# glh-2 (ATP-dependent RNA helicase glh-2), Caenorhabditis elegans

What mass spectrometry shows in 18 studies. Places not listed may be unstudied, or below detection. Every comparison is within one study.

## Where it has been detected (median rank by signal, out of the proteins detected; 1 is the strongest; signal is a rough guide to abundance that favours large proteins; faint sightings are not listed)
gonad | rank 500 of 2500 (1 study)
gravid adult | rank 1100 of 3400 (1 study)
young adult | rank 2000 of 5400 (1 study)
whole organism | rank 1800 of 4500 (5 studies, 1200 to 2600)
whole animal | rank 1900 of 4700 (4 studies, 1400 to 2600)
whole body | rank 2100 of 5100 (4 studies, 1200 to 3900)

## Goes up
young adult Caenorhabditis elegans worms | vhl-1(ok161) mutant vs wild type | 2-fold (n=3)
1-day-old adult Caenorhabditis elegans sek-1 mutant worms | cisplatin (300 ug/ml, 6 h) vs untreated, in sek-1 mutants | 1.4-fold (n=4)

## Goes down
whole adult Caenorhabditis elegans worms fed E. coli HT115 | adult day 12 vs adult day 2, both control RNAi | 1.8-fold (n=5)

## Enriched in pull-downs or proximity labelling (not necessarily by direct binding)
antiserum co-immunoprecipitations from lysate of mixed-stage Caenorhabditis elegans worms | Sip1 pull-down vs pre-immune serum control, at 37 °C | quantified only in Sip1 37 °C (n=3)
antiserum co-immunoprecipitations from lysate of mixed-stage Caenorhabditis elegans worms | Hsp16.2 pull-down vs pre-immune serum control, at 37 °C | quantified only in Hsp16.2 37 °C (n=3)
TurboID proximity-labelling pull-downs from adult Caenorhabditis elegans | TurboID::PRG-1 pull-down vs TurboID::PIE-1 3'UTR control | 9.9-fold (n=3)
oligo(dT) pull-downs from young adult vhl-1(ok161) mutant Caenorhabditis elegans worms | UV-crosslinked vs non-crosslinked oligo(dT) capture, vhl-1(ok161) mutant | 70-fold (n=2)

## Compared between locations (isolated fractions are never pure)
Caenorhabditis elegans | gonad vs intestine, tissue pooled from five worms | 15-fold higher (n=4)
Caenorhabditis elegans | gonad vs intestine | 14-fold higher (n=3)